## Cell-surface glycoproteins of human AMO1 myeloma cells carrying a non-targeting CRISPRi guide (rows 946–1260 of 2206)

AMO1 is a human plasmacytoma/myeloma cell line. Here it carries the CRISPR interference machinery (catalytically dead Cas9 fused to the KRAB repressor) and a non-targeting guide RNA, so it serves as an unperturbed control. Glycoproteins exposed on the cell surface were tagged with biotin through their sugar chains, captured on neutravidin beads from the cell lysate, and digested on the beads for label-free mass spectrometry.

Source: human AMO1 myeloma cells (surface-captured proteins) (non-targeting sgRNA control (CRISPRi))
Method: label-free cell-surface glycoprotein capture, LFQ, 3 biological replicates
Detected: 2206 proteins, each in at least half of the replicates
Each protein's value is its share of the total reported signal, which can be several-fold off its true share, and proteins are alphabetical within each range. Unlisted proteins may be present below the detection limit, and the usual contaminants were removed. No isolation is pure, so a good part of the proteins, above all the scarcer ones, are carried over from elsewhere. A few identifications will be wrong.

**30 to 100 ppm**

| gene | protein | annotated in |
| --- | --- | --- |
| ABT1 | Activator of basal transcription 1 | nucleus and nucleolus |
| ACSF2 | Medium-chain acyl-CoA ligase ACSF2, mitochondrial | mitochondrion |
| ACSL3 | Fatty acid CoA ligase Acsl3 | mitochondrion and peroxisome |
| ACSL4 | Long-chain-fatty-acid--CoA ligase 4 | mitochondrion and peroxisome |
| ACTL6A | Actin-like protein 6A | nucleus |
| ACTR1A | Alpha-centractin | cytoplasm and cytoskeleton |
| ADCY7 | Adenylate cyclase type 7 | membrane |
| AGPS | Alkyldihydroxyacetonephosphate synthase, peroxisomal | peroxisome |
| AIMP1 | Aminoacyl tRNA synthase complex-interacting multifunctional protein 1 | nucleus and cytoplasm |
| AK2 | Adenylate kinase 2, mitochondrial | mitochondrion |
| ALDH1L1 | Cytosolic 10-formyltetrahydrofolate dehydrogenase | cytoplasm and cytosol |
| ALG5 | Dolichyl-phosphate beta-glucosyltransferase | endoplasmic reticulum |
| ANP32B | Acidic leucine-rich nuclear phosphoprotein 32 family member B | nucleus and cytoplasm |
| AP1G1 | AP-1 complex subunit gamma-1 | Golgi and cytoplasmic vesicle |
| AP2M1 | AP-2 complex subunit mu | cell membrane and membrane |
| AP3M1 | AP-3 complex subunit mu-1 | Golgi and cytoplasmic vesicle membrane |
| ARF4 | ADP-ribosylation factor 4 | Golgi and membrane |
| ARF5 | ADP-ribosylation factor 5 | Golgi and cytoplasm |
| ARGLU1 | Arginine and glutamate-rich protein 1 | nucleus and chromosome |
| ARHGAP1 | Rho GTPase-activating protein 1 | cytoplasm |
| ARHGAP4 | Rho GTPase-activating protein 4 | cytoplasm |
| ARHGAP45 | Rho GTPase-activating protein 45 | cytoplasm and cell projection |
| ARL8B | ADP-ribosylation factor-like protein 8B | late endosome membrane and lysosome |
| ARPC1B | Actin-related protein 2/3 complex subunit 1B | cytoplasm and cytoskeleton |
| ARPC4 | Actin-related protein 2/3 complex subunit 4 | cytoplasm and cytoskeleton |
| ATL3 | Atlastin-3 | endoplasmic reticulum |
| ATP6V1A | V-type proton ATPase catalytic subunit A | cytoplasm and cytosol |
| AUP1 | Lipid droplet-regulating VLDL assembly factor AUP1 | endoplasmic reticulum and lipid droplet |
| BCLAF1 | Bcl-2-associated transcription factor 1 | cytoplasm and nucleus |
| BTN3A2 | Butyrophilin subfamily 3 member A2 | cell membrane |
| BTN3A3 | Butyrophilin subfamily 3 member A3 | cell membrane |
| CACYBP | Calcyclin-binding protein | nucleus and cytoplasm |
| CALM3/CALM2/CALM1 | Calmodulin-3 | cytoplasm and cytoskeleton |
| CAPN1 | Calpain-1 catalytic subunit | cytoplasm and cell membrane |
| CASP8 | Caspase-8 | cytoplasm and nucleus |
| CBX3 | Chromobox protein homolog 3 | nucleus |
| CCAR1 | Cell division cycle and apoptosis regulator protein 1 | cytoplasm and perinuclear region |
| CD151 | CD151 antigen | cell membrane |
| CDK11B/CDK11A | Cyclin-dependent kinase 11B | cytoplasm and nucleus |
| CHORDC1 | Cysteine and histidine-rich domain-containing protein 1 |  |
| CHRM3 | Muscarinic acetylcholine receptor M3 | cell membrane and postsynaptic cell membrane |
| CISD2 | CDGSH iron-sulfur domain-containing protein 2 | endoplasmic reticulum and mitochondrion |
| CLPTM1 | Putative lipid scramblase CLPTM1 | membrane |
| CMSS1 | Protein CMSS1 |  |
| CNDP2 | Cytosolic non-specific dipeptidase | cytoplasm |
| CNOT1 | CCR4-NOT transcription complex subunit 1 | cytoplasm and p-body |
| CNTNAP1 | Contactin-associated protein 1 | membrane and cell junction |
| COASY | Bifunctional coenzyme A synthase | cytoplasm and mitochondrion |
| COLGALT1 | Procollagen galactosyltransferase 1 | endoplasmic reticulum |
| COPS2 | COP9 signalosome complex subunit 2 | cytoplasm and nucleus |
| COPS4 | COP9 signalosome complex subunit 4 | cytoplasm and nucleus |
| COPS5 | COP9 signalosome complex subunit 5 | cytoplasm and cytosol |
| COPS6 | COP9 signalosome complex subunit 6 | nucleus and cytoplasm |
| COTL1 | Coactosin-like protein | cytoplasm and cytoskeleton |
| CPD | Carboxypeptidase D | cell membrane |
| CPNE1 | Copine-1 | nucleus and cytoplasm |
| CPSF3 | Cleavage and polyadenylation specificity factor subunit 3 | nucleus |
| CPSF6 | Cleavage and polyadenylation specificity factor subunit 6 | nucleus and nucleoplasm |
| CPSF7 | Cleavage and polyadenylation specificity factor subunit 7 | nucleus and cytoplasm |
| CSK | Tyrosine-protein kinase CSK | cytoplasm and cell membrane |
| CSRP1 | Cysteine and glycine-rich protein 1 | nucleus |
| CTBP1 | C-terminal-binding protein 1 | cytoplasm and nucleus |
| CTSC | Dipeptidyl peptidase 1 | lysosome |
| CYB5R1 | NADH-cytochrome b5 reductase 1 | membrane |
| DAD1 | Dolichyl-diphosphooligosaccharide--protein glycosyltransferase subunit DAD1 | endoplasmic reticulum |
| DARS2 | Aspartate--tRNA ligase, mitochondrial | mitochondrion |
| DCTN1 | Dynactin subunit 1 | cytoplasm and cytoskeleton |
| DDB1 | DNA damage-binding protein 1 | cytoplasm and nucleus |
| DDX39B | Spliceosome RNA helicase DDX39B | nucleus and cytoplasm |
| DDX47 | Probable ATP-dependent RNA helicase DDX47 | nucleus and nucleolus |
| DHCR7 | 7-dehydrocholesterol reductase | endoplasmic reticulum |
| DLD | Dihydrolipoyl dehydrogenase, mitochondrial | mitochondrion and nucleus |
| DNAJA3 | DnaJ homolog subfamily A member 3, mitochondrial | mitochondrion and cytoplasm |
| DNAJC11 | DnaJ homolog subfamily C member 11 | mitochondrion |
| DNMT1 | DNA (cytosine-5)-methyltransferase 1 | nucleus |
| DTYMK | Thymidylate kinase |  |
| EBP | 3-beta-hydroxysteroid-Delta(8),Delta(7)-isomerase | endoplasmic reticulum and nucleus |
| ECPAS | Proteasome adapter and scaffold protein ECM29 | endoplasmic reticulum and endosome |
| EFNB1 | Ephrin-B1 | cell membrane and membrane raft |
| EIF2A | Eukaryotic translation initiation factor 2A |  |
| EIF2B1 | Translation initiation factor eIF2B subunit alpha | cytoplasm and cytosol |
| EIF3H | Eukaryotic translation initiation factor 3 subunit H | cytoplasm |
| EMB | Embigin | cell membrane and synapse |
| ENPP1 | Ectonucleotide pyrophosphatase/phosphodiesterase family member 1 | cell membrane and basolateral cell membrane |
| ERGIC2 | Endoplasmic reticulum-Golgi intermediate compartment protein 2 | endoplasmic reticulum and Golgi |
| ERLIN2 | Erlin-2 | endoplasmic reticulum |
| FAM120A | Constitutive coactivator of PPAR-gamma-like protein 1 | cytoplasm and cell membrane |
| FCER2 | Low affinity immunoglobulin epsilon Fc receptor | cell membrane and secreted |
| FKBP11 | Peptidyl-prolyl cis-trans isomerase FKBP11 | membrane |
| FLVCR1 | Choline/ethanolamine transporter FLVCR1 | cell membrane and mitochondrion |
| FUS/TAF15 | RNA-binding protein FUS | nucleus |
| G6PD | Glucose-6-phosphate 1-dehydrogenase | cytoplasm and cytosol |
| GBE1 | 1,4-alpha-glucan-branching enzyme |  |
| GCDH | Glutaryl-CoA dehydrogenase, mitochondrial | mitochondrion |
| GGH | Gamma-glutamyl hydrolase | secreted and extracellular space |
| GPX7 | Glutathione peroxidase 7 | secreted |
| GSPT1 | Eukaryotic peptide chain release factor GTP-binding subunit ERF3A |  |
| H2AZ2/H2AZ1 | Histone H2A.V | nucleus and chromosome |
| HBS1L | HBS1-like protein | cytoplasm |
| HDHD5 | Haloacid dehalogenase-like hydrolase domain-containing 5 |  |
| HEXA | Beta-hexosaminidase subunit alpha | lysosome |
| HEXB | Beta-hexosaminidase subunit beta | lysosome and cytoplasmic vesicle |
| HIBCH | 3-hydroxyisobutyryl-CoA hydrolase, mitochondrial | mitochondrion |
| HLA-DQA1 | HLA class II histocompatibility antigen, DQ alpha 1 chain | cell membrane and endoplasmic reticulum |
| HMGB2 | High mobility group protein B2 | nucleus and chromosome |
| HSD17B4 | Peroxisomal multifunctional enzyme type 2 | peroxisome |
| HSPA13 | Heat shock 70 kDa protein 13 | microsome and endoplasmic reticulum |
| HVCN1 | Voltage-gated hydrogen channel 1 | cell membrane and apical cell membrane |
| IDH1 | Isocitrate dehydrogenase [NADP] cytoplasmic | cytoplasm and cytosol |
| IL27RA | Interleukin-27 receptor subunit alpha | membrane |
| IL2RG | Cytokine receptor common subunit gamma | cell membrane and cell surface |
| IL6ST | Interleukin-6 receptor subunit beta | cell membrane and secreted |
| IPO7 | Importin-7 | cytoplasm and nucleus |
| ITGB5 | Integrin beta-5 | cell membrane |
| IVD | Isovaleryl-CoA dehydrogenase, mitochondrial | mitochondrion |
| JCHAIN | Immunoglobulin J chain | secreted |
| KDM1A | Lysine-specific histone demethylase 1A | nucleus and chromosome |
| KIAA2013 | Uncharacterized protein KIAA2013 | membrane |
| KIF20B | Kinesin-like protein KIF20B | nucleus and cytoplasm |
| KIF2A | Kinesin-like protein KIF2A | cytoplasm and cytoskeleton |
| KIF5B | Kinesin-1 heavy chain | cytoplasm and cytoskeleton |
| LAMP2 | Lysosome-associated membrane glycoprotein 2 | lysosome and endosome membrane |
| LARP1 | La-related protein 1 | cytoplasm and cytoplasmic granule |
| LARS2 | Leucine--tRNA ligase, mitochondrial | mitochondrion |
| LAX1 | Lymphocyte transmembrane adapter 1 | cell membrane |
| LCLAT1 | Lysocardiolipin acyltransferase 1 | endoplasmic reticulum |
| LGMN | Legumain | lysosome |
| LIG1 | DNA ligase 1 | nucleus |
| LIG3 | DNA ligase 3 | mitochondrion and nucleus |
| LRRC8C | Volume-regulated anion channel subunit LRRC8C | cell membrane and endoplasmic reticulum |
| LSR | Lipolysis-stimulated lipoprotein receptor | cell membrane and cell junction |
| LUC7L3 | Luc7-like protein 3 | nucleus |
| MAGED2 | Melanoma-associated antigen D2 |  |
| MAIP1 | m-AAA protease-interacting protein 1, mitochondrial | mitochondrion |
| MANEA | Glycoprotein endo-alpha-1,2-mannosidase | Golgi |
| MCCC2 | Methylcrotonoyl-CoA carboxylase beta chain, mitochondrial | mitochondrion |
| MDH1 | Malate dehydrogenase, cytoplasmic | cytoplasm and cytosol |
| ME2 | NAD-dependent malic enzyme, mitochondrial | mitochondrion |
| MESD | LRP chaperone MESD | endoplasmic reticulum |
| MET | Hepatocyte growth factor receptor | membrane and secreted |
| MGAT2 | Alpha-1,6-mannosyl-glycoprotein 2-beta-N-acetylglucosaminyltransferase | Golgi |
| MGST1 | Microsomal glutathione S-transferase 1 | endoplasmic reticulum and mitochondrion |
| MKI67 | Proliferation marker protein Ki-67 | chromosome and nucleus |
| MRPL13 | Large ribosomal subunit protein uL13m | mitochondrion |
| MRPL39 | Large ribosomal subunit protein mL39 | mitochondrion |
| MRPL4 | Large ribosomal subunit protein uL4m | mitochondrion |
| MRPS16 | Small ribosomal subunit protein bS16m | mitochondrion |
| MRPS2 | Small ribosomal subunit protein uS2m | mitochondrion |
| MRPS22 | Small ribosomal subunit protein mS22 | mitochondrion |
| MRPS27 | Small ribosomal subunit protein mS27 | cytoplasm and mitochondrion |
| MRPS34 | Small ribosomal subunit protein mS34 | mitochondrion |
| MRTO4 | mRNA turnover protein 4 homolog | nucleus and nucleolus |
| MT-ND4 | NADH-ubiquinone oxidoreductase chain 4 | mitochondrion |
| MTDH | Protein LYRIC | endoplasmic reticulum and nucleus |
| MYG1 | MYG1 exonuclease | nucleus and nucleoplasm |
| MYO18A | Unconventional myosin-XVIIIa | Golgi and cytoplasm |
| MYO1D | Unconventional myosin-Id | cytoplasm and perikaryon |
| MZB1 | Marginal zone B- and B1-cell-specific protein | endoplasmic reticulum and secreted |
| NAA10 | N-alpha-acetyltransferase 10 | cytoplasm and nucleus |
| NACA | Nascent polypeptide-associated complex subunit alpha | cytoplasm and nucleus |
| NAP1L4 | Nucleosome assembly protein 1-like 4 | nucleus and cytoplasm |
| NCAPD2 | Condensin complex subunit 1 | nucleus and cytoplasm |
| NCAPH | Condensin complex subunit 2 | nucleus and cytoplasm |
| NDUFA4 | Cytochrome c oxidase subunit NDUFA4 | mitochondrion |
| NDUFA5 | NADH dehydrogenase [ubiquinone] 1 alpha subcomplex subunit 5 | mitochondrion |
| NDUFS2 | NADH dehydrogenase [ubiquinone] iron-sulfur protein 2, mitochondrial | mitochondrion |
| NIBAN1 | Protein Niban 1 | cytoplasm and membrane |
| NIFK | MKI67 FHA domain-interacting nucleolar phosphoprotein | nucleus and nucleolus |
| NME1 | Nucleoside diphosphate kinase A | cytoplasm and nucleus |
| NOC2L | Nucleolar complex protein 2 homolog | nucleus and nucleoplasm |
| NOLC1 | Nucleolar and coiled-body phosphoprotein 1 | nucleus and nucleolus |
| NPC1 | NPC intracellular cholesterol transporter 1 | late endosome membrane and lysosome |
| NQO1 | NAD(P)H dehydrogenase [quinone] 1 | cytoplasm and cytosol |
| NRAS/HRAS | GTPase NRas | cell membrane and Golgi |
| OSBPL8 | Oxysterol-binding protein-related protein 8 | endoplasmic reticulum and nucleus |
| OXSR1 | Serine/threonine-protein kinase OSR1 | cytoplasm |
| PACC1 | Proton-activated chloride channel | cell membrane |
| PAK2 | Serine/threonine-protein kinase PAK 2 | cytoplasm and nucleus |
| PARK7 | Parkinson disease protein 7 | cell membrane and cytoplasm |
| PCMT1 | Protein-L-isoaspartate(D-aspartate) O-methyltransferase | cytoplasm and cytosol |
| PCNA | Proliferating cell nuclear antigen | nucleus |
| PDS5A | Sister chromatid cohesion protein PDS5 homolog A | nucleus |
| PMPCA | Mitochondrial-processing peptidase subunit alpha | mitochondrion |
| PMPCB | Mitochondrial-processing peptidase subunit beta | mitochondrion |
| PMVK | Phosphomevalonate kinase | cytoplasm and cytosol |
| PNN | Pinin | nucleus and cell junction |
| PNO1 | RNA-binding protein PNO1 | nucleus and nucleolus |
| POLR1C | DNA-directed RNA polymerases I and III subunit RPAC1 | nucleus and nucleolus |
| POLR2H | DNA-directed RNA polymerases I, II, and III subunit RPABC3 | nucleus and nucleolus |
| PPP1R7 | Protein phosphatase 1 regulatory subunit 7 | nucleus |
| PPP2CA/PPP2CB | Serine/threonine-protein phosphatase 2A catalytic subunit alpha isoform | cytoplasm and nucleus |
| PRDX5 | Peroxiredoxin-5, mitochondrial | mitochondrion and cytoplasm |
| PRKACA | cAMP-dependent protein kinase catalytic subunit alpha | cytoplasm and cell membrane |
| PRKAR2A | cAMP-dependent protein kinase type II-alpha regulatory subunit | cytoplasm and cell membrane |
| PRKCSH | Glucosidase 2 subunit beta | endoplasmic reticulum |
| PRMT5 | Protein arginine N-methyltransferase 5 | cytoplasm and nucleus |
| PRNP | Major prion protein | cell membrane and Golgi |
| PRPF31 | U4/U6 small nuclear ribonucleoprotein Prp31 | nucleus and cajal body |
| PRPF4 | U4/U6 small nuclear ribonucleoprotein Prp4 | nucleus |
| PRPS2 | Ribose-phosphate pyrophosphokinase 2 |  |
| PSMA1 | Proteasome subunit alpha type-1 | cytoplasm and nucleus |
| PSMD10 | 26S proteasome non-ATPase regulatory subunit 10 | cytoplasm and nucleus |
| PSME2 | Proteasome activator complex subunit 2 |  |
| PTGES3 | Prostaglandin E synthase 3 | cytoplasm |
| PTPA | Serine/threonine-protein phosphatase 2A activator | cytoplasm and nucleus |
| PTPN1 | Tyrosine-protein phosphatase non-receptor type 1 | endoplasmic reticulum |
| PTRH2 | Peptidyl-tRNA hydrolase 2, mitochondrial | mitochondrion |
| PUS1 | Pseudouridylate synthase 1 homolog | mitochondrion and nucleus |
| PWP2 | Periodic tryptophan protein 2 homolog | nucleus and nucleolus |
| PYGB | Glycogen phosphorylase, brain form |  |
| QDPR | Dihydropteridine reductase |  |
| RAB27A | Ras-related protein Rab-27A | membrane and melanosome |
| RAB35 | Ras-related protein Rab-35 | cell membrane and membrane |
| RAD21 | Double-strand-break repair protein rad21 homolog | nucleus and chromosome |
| RAD50 | DNA repair protein RAD50 | nucleus and chromosome |
| RALA | Ras-related protein Ral-A | cell membrane and cleavage furrow |
| RANGAP1 | Ran GTPase-activating protein 1 | cytoplasm and nucleus |
| RAP2B/RAP2A | Ras-related protein Rap-2b | recycling endosome membrane |
| RAVER1 | Ribonucleoprotein PTB-binding 1 | nucleus and cytoplasm |
| RBBP7 | Histone-binding protein RBBP7 | nucleus |
| RBM15 | RNA-binding protein 15 | nucleus and nucleoplasm |
| RBMX/RBMXL1 | RNA-binding motif protein, X chromosome | nucleus |
| RDH11 | Retinol dehydrogenase 11 | endoplasmic reticulum |
| RER1 | Protein RER1 | Golgi |
| RFC2 | Replication factor C subunit 2 | nucleus |
| RFT1 | Man(5)GlcNAc(2)-PP-dolichol translocation protein RFT1 | endoplasmic reticulum |
| RNASEH2B | Ribonuclease H2 subunit B | nucleus |
| RNH1 | Ribonuclease inhibitor | cytoplasm and nucleus |
| RNMT | mRNA cap guanine-N(7) methyltransferase | nucleus |
| RNPEP | Aminopeptidase B | secreted |
| RO60 | RNA-binding protein RO60 | cytoplasm |
| RPL23A | Large ribosomal subunit protein uL23 | cytoplasm and nucleus |
| RPL35 | Large ribosomal subunit protein uL29 | cytoplasm |
| RPS19 | Small ribosomal subunit protein eS19 | cytoplasm and nucleus |
| RPS5 | Small ribosomal subunit protein uS7 | cytoplasm and nucleus |
| RPS6KA3 | Ribosomal protein S6 kinase alpha-3 | nucleus and cytoplasm |
| SCRIB | Protein scribble homolog | cell membrane and cell junction |
| SEC11A | Signal peptidase complex catalytic subunit SEC11A | endoplasmic reticulum |
| SEC22B | Vesicle-trafficking protein SEC22b | endoplasmic reticulum and Golgi |
| SEC31A | Protein transport protein Sec31A | cytoplasm and cytoplasmic vesicle |
| SEPTIN2 | Septin-2 | cytoplasm and cytoskeleton |
| SEPTIN6 | Septin-6 | cytoplasm and cytoskeleton |
| SERBP1 | SERPINE1 mRNA-binding protein 1 | cytoplasm and nucleus |
| SERPINH1 | Serpin H1 | endoplasmic reticulum |
| SF3A1 | Splicing factor 3A subunit 1 | nucleus |
| SLC12A4 | Solute carrier family 12 member 4 | cell membrane |
| SLC20A1 | Sodium-dependent phosphate transporter 1 | cell membrane |
| SLC25A1 | Tricarboxylate transport protein, mitochondrial | mitochondrion |
| SLC25A10 | Mitochondrial dicarboxylate carrier | mitochondrion |
| SLC25A12 | Electrogenic aspartate/glutamate antiporter SLC25A12, mitochondrial | mitochondrion |
| SLC25A13 | Electrogenic aspartate/glutamate antiporter SLC25A13, mitochondrial | mitochondrion |
| SLC25A20 | Mitochondrial carnitine/acylcarnitine carrier protein | mitochondrion |
| SLC25A22 | Mitochondrial glutamate carrier 1 | mitochondrion |
| SLC26A6 | Solute carrier family 26 member 6 | cell membrane and apical cell membrane |
| SLC6A6 | Sodium- and chloride-dependent taurine transporter | cell membrane |
| SLC7A11 | Cystine/glutamate transporter | cell membrane and cell projection |
| SLCO3A1 | Solute carrier organic anion transporter family member 3A1 | basolateral cell membrane and apical cell membrane |
| SMARCC1 | SWI/SNF complex subunit SMARCC1 | nucleus and cytoplasm |
| SNRNP40 | U5 small nuclear ribonucleoprotein 40 kDa protein | nucleus |
| SNRPF | Small nuclear ribonucleoprotein F | cytoplasm and cytosol |
| SPRYD4 | SPRY domain-containing protein 4 |  |
| SQOR | Sulfide:quinone oxidoreductase, mitochondrial | mitochondrion |
| SRP14 | Signal recognition particle 14 kDa protein | cytoplasm |
| SRP72 | Signal recognition particle subunit SRP72 | cytoplasm and endoplasmic reticulum |
| SRPK1 | SRSF protein kinase 1 | cytoplasm and nucleus |
| SRSF7 | Serine/arginine-rich splicing factor 7 | nucleus and cytoplasm |
| STIP1 | Stress-induced-phosphoprotein 1 | cytoplasm and nucleus |
| STOM | Stomatin | cell membrane and cytoplasm |
| SUN2 | SUN domain-containing protein 2 | nucleus and endosome membrane |
| SYMPK | Symplekin | cytoplasm and cytoskeleton |
| TAP2 | Antigen peptide transporter 2 | endoplasmic reticulum |
| TBC1D15 | TBC1 domain family member 15 | cytoplasm |
| TBL1XR1 | F-box-like/WD repeat-containing protein TBL1XR1 | nucleus |
| TBRG4 | FAST kinase domain-containing protein 4 | mitochondrion |
| TES | Testin | cytoplasm and cell junction |
| THOC2 | THO complex subunit 2 | nucleus and cytoplasm |
| TIGAR | Fructose-2,6-bisphosphatase TIGAR | cytoplasm and nucleus |
| TMC6 | Transmembrane channel-like protein 6 | endoplasmic reticulum and Golgi |
| TMED3 | Transmembrane emp24 domain-containing protein 3 | endoplasmic reticulum and Golgi |
| TMED7 | Transmembrane emp24 domain-containing protein 7 | endoplasmic reticulum and Golgi |
| TMEM165 | Putative divalent cation/proton antiporter TMEM165 | Golgi |
| TMEM205 | Transmembrane protein 205 | membrane |
| TMEM263 | Transmembrane protein 263 | membrane |
| TMEM43 | Transmembrane protein 43 | endoplasmic reticulum and nucleus |
| TMX1 | Thioredoxin-related transmembrane protein 1 | endoplasmic reticulum and mitochondrion |
| TMX3 | Protein disulfide-isomerase TMX3 | endoplasmic reticulum |
| TMX4 | Thioredoxin-related transmembrane protein 4 | nucleus and endoplasmic reticulum |
| TOMM70 | Mitochondrial import receptor subunit TOM70 | mitochondrion |
| TPR | Nucleoprotein TPR | nucleus and nuclear pore complex |
| TRA2A | Transformer-2 protein homolog alpha | nucleus |
| TRAM1 | Translocating chain-associated membrane protein 1 | endoplasmic reticulum |
| TRIP13 | Pachytene checkpoint protein 2 homolog |  |
| TRNT1 | CCA tRNA nucleotidyltransferase 1, mitochondrial | mitochondrion and cytoplasm |
| TTLL12 | Tubulin--tyrosine ligase-like protein 12 | cytoplasm and midbody |
| TWF2 | Twinfilin-2 | cytoplasm and cytoskeleton |
| TYMS | Thymidylate synthase | nucleus and cytoplasm |
| U2AF1 | Splicing factor U2AF 35 kDa subunit | nucleus |
| U2AF2 | Splicing factor U2AF 65 kDa subunit | nucleus |
| UBE2J1 | Ubiquitin-conjugating enzyme E2 J1 | endoplasmic reticulum |
| UBLCP1 | Ubiquitin-like domain-containing CTD phosphatase 1 | nucleus |
| UCK2 | Uridine-cytidine kinase 2 |  |
| UGDH | UDP-glucose 6-dehydrogenase |  |
| VAPA | Vesicle-associated membrane protein-associated protein A | endoplasmic reticulum and cell membrane |
| VAV1 | Proto-oncogene vav |  |
| VPS13C | Intermembrane lipid transfer protein VPS13C | mitochondrion and lipid droplet |
| VPS4B | Vacuolar protein sorting-associated protein 4B | late endosome membrane |
| VRK1 | Serine/threonine-protein kinase VRK1 | nucleus and cytoplasm |
| WDR43 | WD repeat-containing protein 43 | nucleus and nucleolus |
| XPOT | Exportin-T | nucleus and cytoplasm |
| XRN2 | 5'-3' exoribonuclease 2 | nucleus and nucleolus |
| YTHDF2 | YTH domain-containing family protein 2 | cytoplasm and cytosol |
| YWHAH | 14-3-3 protein eta |  |
| ZC3H15 | Zinc finger CCCH domain-containing protein 15 | cytoplasm and nucleus |
| ZC3HAV1 | Zinc finger CCCH-type antiviral protein 1 | cytoplasm and nucleus |
| ZNF207 | BUB3-interacting and GLEBS motif-containing protein ZNF207 | nucleus and chromosome |